== REXO2 (Oligoribonuclease, mitochondrial) in Homo sapiens (entries 1 to 278 of 835) ==

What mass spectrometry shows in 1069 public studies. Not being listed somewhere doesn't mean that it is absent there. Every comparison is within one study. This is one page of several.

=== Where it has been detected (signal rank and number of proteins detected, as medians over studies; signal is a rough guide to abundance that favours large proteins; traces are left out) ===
  2-cell embryo; no. 190 of 6100 (1 study)
  germinal vesicle oocytes; no. 230 of 6000 (1 study)
  hematopoietic stem cells; no. 240 of 3500 (1 study)
  imBMEP-A cells; no. 300 of 3500 (1 study)
  BLM cells; no. 500 of 7700 (1 study)
  B-ALL cells; no. 290 of 1800 (1 study)
  blastocyst; no. 510 of 5800 (1 study)
  endothelial colony forming cells; no. 620 of 8300 (1 study)
  Hs68 cells; no. 230 of 1200 (1 study)
  VCaP cells; no. 620 of 6300 (2 studies, 210 to 1000)
  cardiac endothelial cells; no. 730 of 8400 (1 study)
  aortic smooth muscle cells; no. 600 of 5300 (1 study)
  stratum corneum; no. 490 of 3500 (1 study)
  HFFF2 cells; no. 690 of 6700 (1 study)
  kidney endothelial cells; no. 790 of 8500 (1 study)
  testicular peritubular cells; no. 450 of 2600 (2 studies, 360 to 530)
  interventricular septum; no. 670 of 5400 (1 study)
  NCI-H1975 cells; no. 810 of 7900 (1 study)
  blood outgrowth endothelial cells; no. 840 of 8300 (1 study)
  lung endothelial cells; no. 860 of 8500 (1 study)
  SNU-475 cells; no. 300 of 1000 (1 study)
  articular chondrocytes; no. 810 of 7200 (1 study)
  liver endothelial cells; no. 880 of 8400 (1 study)
  LX-2 cells; no. 830 of 7300 (2 studies, 620 to 1000)
  cancer-associated fibroblasts; no. 800 of 6700 (2 studies, 650 to 940)
  cartilage chondrocytes; no. 540 of 3100 (1 study)
  brain endothelial cells; no. 910 of 8500 (1 study)
  colorectal cancer organoids; no. 780 of 6200 (1 study)
  LP-1 cells; no. 890 of 8100 (1 study)
  skin tumor; no. 810 of 6500 (1 study)
  hepatocyte-like cells; no. 570 of 3300 (1 study)
  oocytes; no. 440 of 1900 (1 study)
  pancreatic stellate cells; no. 520 of 2600 (2 studies, 280 to 770)
  bone marrow mesenchymal stromal cells; no. 730 of 4800 (2 studies, 640 to 830)
  QBI-293 cells; no. 910 of 7000 (1 study)
  HUVEC; no. 870 of 6300 (6 studies, 570 to 2600)
  SK-MEL-147 cells; no. 980 of 8000 (1 study)
  coronary artery smooth muscle cells; no. 660 of 3600 (2 studies, 620 to 700)
  osteoblasts; no. 930 of 7100 (1 study)
  cholangiocytes; no. 970 of 7500 (1 study)
  mammary epithelial and breast cancer cell lines; no. 740 of 4300 (1 study)
  limbal epithelial stem cells; no. 720 of 4100 (1 study)
  KGN cells; no. 740 of 4100 (3 studies, 730 to 980)
  prostate cancer organoids; no. 980 of 7100 (1 study)
  MEG-01 cells; no. 1000 of 7300 (2 studies, 880 to 1100)
  SK-MEL-2 cells; no. 940 of 6600 (1 study)
  LM2 cells; no. 1000 of 7400 (1 study)
  BJ fibroblasts; no. 600 of 2500 (1 study)
  red blood cells; no. 350 of 840 (3 studies, 310 to 560)
  olfactory neuroepithelial cells; no. 650 of 2900 (1 study)
  KG-1a cells; no. 940 of 6000 (1 study)
  left ventricle myocardium; no. 640 of 2700 (2 studies, 480 to 800)
  SQ20B cells; no. 700 of 3200 (1 study)
  dermal fibroblasts; no. 900 of 5300 (10 studies, middle half 700 to 1200)
  SET-2 cells; no. 960 of 5900 (1 study)
  HCA2 fibroblasts; no. 560 of 2000 (1 study)
  DU145 cells; no. 1000 of 6200 (2 studies, 940 to 1100)
  SUM159PT cells; no. 960 of 5600 (5 studies, 560 to 2300)
  cytotrophoblast progenitor cells; no. 700 of 2900 (1 study)
  KM12SM cells; no. 1100 of 6700 (1 study)
  MD55A3 cells; no. 1100 of 7700 (1 study)
  hepatic progenitor cells; no. 760 of 3400 (1 study)
  kidney tubular epithelial cells; no. 1300 of 9200 (1 study)
  bone marrow stromal cells; no. 700 of 2800 (2 studies, 490 to 900)
  AC16 cells (Homo sapiens with Severe acute respiratory syndrome coronavirus 2); no. 870 of 4400 (1 study)
  left ventricle; no. 940 of 5000 (5 studies, 820 to 1100)
  right ventricle myocardium; no. 680 of 2600 (1 study)
  RPMI-8226 cells; no. 930 of 4900 (3 studies, 720 to 980)
  HFFF-TERT fibroblasts; no. 1100 of 6900 (2 studies)
  mesangial cells; no. 1100 of 6800 (1 study)
  epidermis of skin equivalent; no. 810 of 3700 (1 study)
  KURAMOCHI cells; no. 960 of 5100 (1 study)
  HFFF-TERT fibroblasts (Homo sapiens with Vaccinia virus); no. 1100 of 6900 (2 studies, 1100 to 1200)
  Mast97 cells; no. 1300 of 8700 (1 study)
  K562 cells; no. 1100 of 5900 (23 studies, middle half 780 to 1800)
  SUIT-2 cells; no. 660 of 2300 (2 studies, 650 to 670)
  HEL92.1.7 cells; no. 1100 of 5800 (1 study)
  vertebra; no. 1000 of 5700 (1 study)
  Capan-2 cells; no. 680 of 2400 (3 studies, 660 to 1100)
  ARPE-19 cells; no. 1100 of 6600 (2 studies, 470 to 1800)
  sweat; no. 430 of 920 (2 studies, 420 to 430)
  KCNR cells; no. 1300 of 8700 (1 study)
  U2OS cells; no. 1000 of 5000 (19 studies, middle half 770 to 1200)
  fibroblasts (Homo sapiens with Murine respirovirus); no. 1200 of 7300 (1 study)
  Hs 578T cells; no. 1100 of 5600 (2 studies, 1000 to 1100)
  PANC-1 and stellate cell co-culture; no. 670 of 2200 (1 study)
  gingival fibroblasts (Homo sapiens with Human alphaherpesvirus 1); no. 1000 of 5200 (1 study)
  myocardium; no. 770 of 2800 (1 study)
  ChiPS4 cells; no. 900 of 3900 (1 study)
  ME-1 cells; no. 1100 of 5800 (1 study)
  meibomian gland carcinoma cells; no. 900 of 3800 (1 study)
  synovial fibroblasts; no. 940 of 4100 (2 studies, 890 to 980)
  fibroblasts (Homo sapiens with human cytomegalovirus); no. 1200 of 6600 (1 study)
  umbilical vein endothelial cells; no. 1100 of 5400 (5 studies, 890 to 3100)
  OPM-2 cells; no. 1300 of 8100 (1 study)
  LPS141 cells; no. 1200 of 6600 (1 study)
  left atrium; no. 1100 of 5300 (1 study)
  ECRF24 cells; no. 870 of 3300 (1 study)
  luminal progenitor cells; no. 1200 of 5800 (1 study)
  A1847 cells; no. 1000 of 4400 (1 study)
  Caco-2 cells (Homo sapiens with Severe acute respiratory syndrome coronavirus 2); no. 1100 of 5100 (4 studies, 780 to 3200)
  aortic valve; no. 960 of 3800 (1 study)
  LNCaP AI cells; no. 1300 of 6700 (1 study)
  pericytes (Homo sapiens with Severe acute respiratory syndrome coronavirus 2); no. 1200 of 6500 (1 study)
  HFF-1 cells; no. 1100 of 4700 (4 studies, 310 to 1600)
  coronary artery endothelial cells; no. 970 of 3900 (4 studies, 460 to 1400)
  endometrial stromal cells; no. 560 of 1300 (1 study)
  hippocampal graft (Homo sapiens with Mus musculus); no. 1400 of 7600 (1 study)
  osteosarcoma cells; no. 1300 of 7100 (1 study)
  SCC61 cells; no. 900 of 3300 (1 study)
  OVCAR-8 cells; no. 1200 of 6000 (3 studies, 840 to 1300)
  MDA-MB-231 cells; no. 1100 of 4700 (35 studies, middle half 910 to 1600)
  Merkel cell carcinoma xenograft tumor (Homo sapiens with Mus musculus); no. 1600 of 11000 (1 study)
  PC-3 cells; no. 1300 of 6400 (9 studies, middle half 800 to 1400)
  Panc-1 cells; no. 1200 of 5900 (7 studies, 780 to 1500)
  bone marrow mesenchymal progenitor cells; no. 950 of 3500 (1 study)
  mesenchymal stem cells; no. 1100 of 4800 (4 studies, 1000 to 3300)
  H1299 cells; no. 1400 of 7300 (3 studies, 1200 to 2400)
  mobilized peripheral blood CD34+ cells; no. 1500 of 8300 (1 study)
  pericytes (Homo sapiens with Human immunodeficiency virus 1 with Severe acute respiratory syndrome coronavirus 2); no. 1300 of 6500 (1 study)
  skin-derived mast cells; no. 1000 of 4100 (1 study)
  HPNE cells; no. 1100 of 4900 (1 study)
  HFFF-TERT fibroblasts (Homo sapiens with Human betaherpesvirus 5); no. 1400 of 7000 (2 studies, 890 to 1800)
  KBM-7 cells; no. 1400 of 7500 (1 study)
  low-grade serous ovarian carcinoma cell lines; no. 1200 of 5500 (1 study)
  SW480 cells; no. 1300 of 6700 (8 studies, middle half 1000 to 1600)
  Hs 766T cells; no. 800 of 2400 (2 studies, 760 to 850)
  fibroblasts; no. 1200 of 5700 (6 studies, 600 to 4100)
  GP2d cells; no. 1300 of 6200 (1 study)
  NCI-H2030 cells; no. 1200 of 5600 (2 studies, 1100 to 1300)
  HEL cells; no. 1200 of 5500 (1 study)
  right atrium; no. 1200 of 5200 (2 studies, 1100 to 1300)
  HCC1937 cells; no. 1100 of 4100 (1 study)
  ES-2 cells; no. 1200 of 4800 (1 study)
  HFFF-TERT fibroblasts (Homo sapiens with human cytomegalovirus); no. 1300 of 5800 (1 study)
  KM12C cells; no. 1400 of 6800 (1 study)
  EBC-1 cells; no. 1200 of 5000 (2 studies, 840 to 1600)
  trophectoderm stem cells; no. 940 of 3000 (1 study)
  GAMG cells; no. 1400 of 7000 (2 studies, 1300 to 1500)
  AC16 cells; no. 1400 of 6500 (2 studies, 1300 to 1500)
  skin fibroblasts; no. 1100 of 4100 (8 studies, middle half 720 to 1300)
  HT-1080 cells; no. 1200 of 4600 (4 studies, 970 to 1800)
  MRC-5 cells; no. 1000 of 3500 (1 study)
  Tig120 fibroblasts; no. 1000 of 3500 (1 study)
  AGS cells; no. 1300 of 5300 (3 studies, 960 to 1300)
  bone marrow mesenchymal stem cells; no. 1100 of 4000 (3 studies, 200 to 1200)
  H441 cells; no. 1500 of 7600 (3 studies, 1100 to 1700)
  HMEC-1 cells; no. 1000 of 3300 (1 study)
  QH cells; no. 1100 of 3500 (1 study)
  iPSC-derived cardiomyocytes; no. 1400 of 6100 (6 studies, 510 to 2900)
  cultured cancer cells; no. 1600 of 8300 (1 study)
  sperm; no. 1300 of 5000 (4 studies, 980 to 2600)
  tumor interstitial fluid; no. 850 of 2200 (1 study)
  neuroblastoma cells; no. 1100 of 3800 (1 study)
  brain microvascular endothelial cells; no. 1300 of 4900 (5 studies, 1200 to 1900)
  HT-29 cells; no. 1500 of 7100 (6 studies, 1400 to 2100)
  cardiac fibroblasts; no. 1000 of 3200 (2 studies)
  PL45 cells; no. 910 of 2500 (1 study)
  IMR-90 cells; no. 1600 of 7500 (1 study)
  HGEK-16 gingival keratinocytes (Homo sapiens with Aggregatibacter aphrophilus with Aggregatibacter actinomycetemcomitans); no. 1100 of 3300 (1 study)
  WM239A cells; no. 1600 of 7200 (1 study)
  HLE-B3 cells; no. 1300 of 4600 (1 study)
  BJ-5ta cells; no. 1500 of 6400 (1 study)
  dental pulp stem cells; no. 1200 of 4400 (1 study)
  ovarian clear cell carcinoma cells; no. 1500 of 6100 (1 study)
  SK-N-BE(2) cells; no. 1500 of 6600 (2 studies, 1300 to 1800)
  placenta; no. 950 of 2500 (1 study)
  H292 cells; no. 780 of 1700 (1 study)
  HPAC cells; no. 930 of 2400 (3 studies, 860 to 1600)
  aortic endothelial cells; no. 1500 of 6100 (2 studies, 860 to 2100)
  occipital artery; no. 1200 of 4200 (1 study)
  JHOC-5 cells; no. 1600 of 6900 (2 studies, 1100 to 2100)
  SK-N-BE(2)-C cells; no. 1300 of 4700 (1 study)
  WPMY-1 cells; no. 1100 of 3100 (1 study)
  foreskin fibroblasts; no. 1000 of 3000 (3 studies, 520 to 1100)
  temporal artery; no. 1200 of 4200 (1 study)
  H4 neuroglioma cells; no. 1100 of 3500 (1 study)
  trophoblast stem cells; no. 1400 of 5200 (2 studies, 970 to 1800)
  BT-20 cells; no. 1500 of 6000 (2 studies, 1300 to 1700)
  RKO cells; no. 1400 of 5200 (9 studies, middle half 1100 to 1400)
  CFPAC-1 cells; no. 880 of 2100 (1 study)
  induced pluripotent stem cells; no. 1700 of 7300 (18 studies, middle half 1400 to 2500)
  CaOV3 cells; no. 1400 of 5000 (1 study)
  myoblasts (Homo sapiens with Zika virus); no. 1100 of 3300 (1 study)
  T24 cells; no. 1300 of 4400 (4 studies, 1100 to 1500)
  left atrial appendage; no. 920 of 2200 (1 study)
  dermal microvascular endothelial cells; no. 1600 of 6700 (2 studies, 1500 to 1700)
  Calu-3 cells; no. 1700 of 7400 (2 studies, 1500 to 1900)
  podocytes; no. 1000 of 2700 (2 studies, 800 to 1200)
  pericytes; no. 1600 of 6500 (1 study)
  SK-N-SH cells (Homo sapiens with Severe acute respiratory syndrome coronavirus 2); no. 1300 of 4600 (1 study)
  choroid plexus organoids; no. 1600 of 6300 (1 study)
  keratinocytes; no. 1300 of 4100 (6 studies, 620 to 2400)
  DKFZ-BT40 cells; no. 1500 of 5600 (1 study)
  MAST109 cells; no. 1900 of 8700 (1 study)
  Flp-In 293 cells; no. 1700 of 7700 (1 study)
  myoblasts; no. 1000 of 2700 (2 studies, 960 to 1100)
  proximal tubular epithelial cells; no. 1600 of 6400 (1 study)
  valve interstitial cells; no. 1700 of 7600 (1 study)
  HFFF2 cells (Homo sapiens with Human betaherpesvirus 5); no. 1700 of 6800 (1 study)
  lymphoma cell lines; no. 1900 of 9100 (1 study)
  skin organoid epidermis; no. 1700 of 7100 (1 study)
  adipose-derived stem cells; no. 1100 of 3100 (1 study)
  MCF10A cells; no. 1600 of 6000 (8 studies, middle half 1300 to 1800)
  HGEK-16 gingival keratinocytes (Homo sapiens with Aggregatibacter actinomycetemcomitans); no. 1200 of 3300 (1 study)
  U251 cells; no. 1700 of 6600 (2 studies, 1200 to 2100)
  HUVEC-CS cells; no. 1600 of 5900 (1 study)
  Patu-T cells; no. 1100 of 2800 (1 study)
  A375 cells; no. 1600 of 6000 (13 studies, middle half 1400 to 1700)
  SK-OV-3 cells; no. 1400 of 4800 (3 studies, 920 to 1900)
  RPE1 cells; no. 1300 of 3800 (4 studies, 750 to 1500)
  colon submucosa/wall; no. 1100 of 3000 (1 study)
  SaOS-2 cells; no. 1500 of 5400 (2 studies, 1300 to 1700)
  EA.hy926 cells; no. 1800 of 7900 (2 studies, 1100 to 2500)
  differentiated neural progenitor cells; no. 1600 of 5900 (1 study)
  HGEK-16 gingival keratinocytes (Homo sapiens with Aggregatibacter aphrophilus); no. 1200 of 3300 (1 study)
  ERα-CALUX cells; no. 1400 of 4700 (1 study)
  AMO-1 cells; no. 1300 of 3900 (2 studies, 1100 to 1500)
  OECM-1 cells; no. 1700 of 6700 (1 study)
  A549 cells (Homo sapiens with Influenza A virus); no. 1800 of 7100 (4 studies, 940 to 5600)
  SW620 cells; no. 1700 of 6500 (5 studies, 1300 to 2300)
  craniopharyngioma; no. 1500 of 5300 (1 study)
  UT-7 cells; no. 1600 of 5900 (1 study)
  SNU-C5 cells (Homo sapiens with Escherichia coli); no. 2000 of 9100 (1 study)
  iPSC-derived cardiomyocyte differentiation culture; no. 1400 of 4400 (1 study)
  bronchial epithelial cells; no. 1300 of 3700 (3 studies, 760 to 2300)
  NALM-6 cells; no. 1900 of 8100 (1 study)
  synovial membrane; no. 1800 of 7000 (1 study)
  LNCaP cells; no. 1700 of 6000 (7 studies, 850 to 2700)
  SK-HEP-1 cells; no. 1300 of 3600 (1 study)
  RT-112 cells; no. 1100 of 2600 (2 studies, 650 to 1500)
  HCT-15 cells; no. 1700 of 5900 (2 studies, 1200 to 2100)
  MDA-MB-231-LM2 cells; no. 1600 of 5600 (1 study)
  HK-2 cells (Homo sapiens with Severe acute respiratory syndrome coronavirus 2); no. 1400 of 4300 (1 study)
  Panc 10.05 cells; no. 1600 of 5500 (1 study)
  SK-MEL-28 cells; no. 1800 of 7000 (2 studies, 1600 to 2000)
  SNU-C5 cells; no. 1900 of 8000 (1 study)
  C-28/I2 cells; no. 1400 of 3800 (1 study)
  gastric tumor stroma; no. 860 of 1500 (1 study)
  astrocytes (Homo sapiens with Severe acute respiratory syndrome coronavirus 2); no. 1600 of 5600 (1 study)
  HPDE cells; no. 1100 of 2500 (1 study)
  SW1990 cells; no. 1800 of 7000 (1 study)
  MM.1S cells; no. 1600 of 5600 (8 studies, middle half 1400 to 1900)
  HaCaT cells; no. 1700 of 5800 (5 studies, 1000 to 2500)
  Calu-3 cells (Homo sapiens with Severe acute respiratory syndrome coronavirus 2); no. 1900 of 7400 (4 studies, 1500 to 2400)
  hepatic stellate cells; no. 1800 of 6400 (1 study)
  liver sinusoidal endothelial cells; no. 1800 of 6800 (1 study)
  transplanted colon organoids; no. 1500 of 4700 (1 study)
  lung microvascular endothelial cells; no. 1500 of 4600 (1 study)
  embryonic stem cells; no. 1900 of 7200 (5 studies, 1000 to 3900)
  HGEK-16 gingival keratinocytes; no. 1200 of 3100 (1 study)
  CD4+ CAR-T cells; no. 1600 of 5100 (1 study)
  intrahepatic cholangiocarcinoma cell lines; no. 1200 of 2700 (1 study)
  EGI-1 cells; no. 1700 of 5800 (1 study)
  Kasumi-1 cells; no. 1600 of 5000 (2 studies, 1300 to 1900)
  pelvis; no. 1700 of 5400 (1 study)
  skeletal muscle myotubes; no. 1300 of 3400 (2 studies, 1300 to 1400)
  rectal cancer; no. 1400 of 4000 (1 study)
  myotubes; no. 1300 of 3500 (2 studies, 1100 to 1600)
  triple-negative breast cancer cells; no. 1100 of 2300 (1 study)
  A431 cells; no. 1800 of 6200 (4 studies, 1500 to 3300)
  pancreatic stroma; no. 1700 of 5300 (1 study)
  Jurkat cells; no. 1800 of 6500 (15 studies, middle half 1500 to 2300)
  brainstem; no. 1400 of 4000 (1 study)
  prostate; no. 1100 of 2500 (3 studies, 1100 to 1300)
  BeWo b30 cells; no. 1400 of 4000 (1 study)
  UM-UC-3 cells; no. 1500 of 4100 (2 studies, 1300 to 1600)
  JSQ-3 cells; no. 1300 of 3300 (1 study)
  U1 cells (Homo sapiens with Human immunodeficiency virus 1); no. 1800 of 6400 (1 study)
  lentoid bodies; no. 2100 of 8700 (1 study)
  SKOV3-IP1 cells; no. 1800 of 6300 (1 study)
  dermal lymphatic endothelial cells; no. 1600 of 4600 (1 study)
  primary hepatocytes; no. 1700 of 5400 (2 studies, 1500 to 1900)
  T47D cells; no. 1500 of 4300 (8 studies, middle half 1400 to 1600)
  skull; no. 1500 of 4200 (2 studies, 1000 to 2000)
  MCF7 and T47D cells; no. 2000 of 7400 (1 study)
  seminal vesicle; no. 990 of 1800 (1 study)
  H226 cells; no. 1300 of 3100 (1 study)